Ugt2b37, UDP-glucuronosyltransferase 2B37, Rattus norvegicus

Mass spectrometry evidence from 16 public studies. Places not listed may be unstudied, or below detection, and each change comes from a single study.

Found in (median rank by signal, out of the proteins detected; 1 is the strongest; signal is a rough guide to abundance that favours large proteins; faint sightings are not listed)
- primary hepatocytes; rank 250 of 2200 (1 study)
- liver; rank 540 of 2900 (12 studies, middle half 460 to 750)
- liver microtissues; rank 560 of 880 (1 study)

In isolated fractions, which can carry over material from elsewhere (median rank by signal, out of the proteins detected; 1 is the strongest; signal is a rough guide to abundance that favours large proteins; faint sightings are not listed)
- liver, microsomes; rank 16 of 5400 (1 study)

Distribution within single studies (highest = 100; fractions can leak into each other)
- liver 100

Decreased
- pork protein diet vs casein diet, in liver of male Sprague-Dawley rats: 4.1-fold (n=10)
- pregnancy (day 18 of gestation) vs non-pregnant, in liver of adult female Wistar rats: 1.8-fold (n=7)
- ZSF1 obese HFpEF vs WKY control, in liver of rats: 1.6-fold (n=5)

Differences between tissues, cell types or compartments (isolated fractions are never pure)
- brain vs liver, in Rattus norvegicus: quantified only in liver (n=3)
- kidney vs liver, in Rattus norvegicus: quantified only in liver (n=3)
- liver vs brain, in Rattus norvegicus: quantified only in liver (n=8, technical repeats)
- testis vs liver, both fresh frozen, in Rattus norvegicus: quantified only in liver frozen (n=4)
- testis vs liver, in Rattus norvegicus: quantified only in liver (n=3)